**Dynlt1 (Dynein light chain Tctex-type 1) in Rattus norvegicus**

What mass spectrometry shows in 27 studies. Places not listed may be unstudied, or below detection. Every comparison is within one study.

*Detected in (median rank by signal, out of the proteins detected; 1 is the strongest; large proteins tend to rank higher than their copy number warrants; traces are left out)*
• cultured neuronal cells	no. 1200 of 6300 (1 study)
• spermatocytes	no. 1000 of 4300 (1 study)
• astrocytes	no. 930 of 3700 (1 study)
• spermatids	no. 1000 of 4200 (1 study)
• INS-1E cells	no. 1700 of 10000 (1 study)
• cardiac fibroblasts	no. 940 of 2800 (1 study)
• cortical neurons	no. 1100 of 3300 (2 studies, 940 to 1300)
• testis	no. 1100 of 3000 (4 studies, 840 to 1400)
• bone marrow mesenchymal stromal cells	no. 1900 of 7300 (1 study)
• thymus	no. 1400 of 3800 (1 study)
• PC12 cells	no. 1400 of 3700 (2 studies, 1300 to 1600)
• RCS cells	no. 1400 of 3400 (1 study)
• cardiomyocytes	no. 1500 of 3500 (2 studies, 1300 to 1700)
• NR8383 cells	no. 2400 of 6000 (1 study)
• Sertoli cells	no. 2100 of 4400 (1 study)
• primitive heart tube	no. 2800 of 7100 (1 study)
• heart primordium	no. 3000 of 7200 (1 study)
• INS-1 cells	no. 2600 of 5000 (1 study)
• INS-1 832/13 cells	no. 2100 of 3200 (1 study)
• lung	no. 2500 of 3900 (2 studies, 1700 to 3200)
• spinal cord	no. 3600 of 5700 (2 studies, 2600 to 4500)
• neurointermediate lobe of pituitary	no. 4100 of 6800 (1 study)

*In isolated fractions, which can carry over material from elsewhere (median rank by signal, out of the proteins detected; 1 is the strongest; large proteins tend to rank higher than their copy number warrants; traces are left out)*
• spermatids, manchette	no. 390 of 1700 (1 study)
• cultured neuronal cells, culture medium	no. 650 of 2900 (1 study)
• INS-1E cells, cytoplasm	no. 1300 of 6800 (1 study)
• INS-1E cells, nucleus	no. 1500 of 9300 (1 study)

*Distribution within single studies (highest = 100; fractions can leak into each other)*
• testis 100, lung 22, kidney 14, spleen 13, down to brain 5
• testis 100, lung 27, kidney 18
• angiotumoroids 100, microvascular fragment spheroids 85, tumor cell spheroids 49
• fractions of INS-1E cells: cytoplasm 100, nucleus 88, whole 54, membranes 18

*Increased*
• angiotumoroids of primary rat breast tumor cells co-cultured with adipose-derived microvascular fragments in low-attachment culture vs spheroids of primary rat breast tumor cells grown in low-attachment culture | angiotumoroid (tumor cells plus microvascular fragments) vs tumor cell spheroid | 2× (n=4)

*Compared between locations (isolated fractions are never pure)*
• Rattus norvegicus | C6 glioma cells vs astrocytes | 2.2× lower (n=11)
• Rattus norvegicus | cardiac fibroblasts vs cardiomyocytes | 1.6× higher (n=3)
• Rattus norvegicus INS-1E cells | membrane fraction vs total lysate | 3.5× lower (n=3)
• Rattus norvegicus | testis vs liver, both fresh frozen | quantified only in testis frozen (n=4)
• Rattus norvegicus | testis vs kidney | 5.8× higher (n=4)